Oryctolagus cuniculus DDB1 (DNA damage-binding protein 1)

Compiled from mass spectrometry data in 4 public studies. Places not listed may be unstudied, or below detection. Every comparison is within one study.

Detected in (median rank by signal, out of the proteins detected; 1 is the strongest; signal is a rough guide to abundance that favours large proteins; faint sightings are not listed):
- heart left ventricle: #530 of 4300 (1 study)
- seminal plasma: #190 of 460 (1 study)
- liver: #540 of 1100 (1 study)
- liver (Oryctolagus cuniculus with Rabbit haemorrhagic disease virus): #760 of 1200 (1 study)

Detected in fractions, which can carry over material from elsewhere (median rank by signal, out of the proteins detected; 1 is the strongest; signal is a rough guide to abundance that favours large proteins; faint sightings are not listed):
- brain, extracellular vesicles: #220 of 1600 (1 study)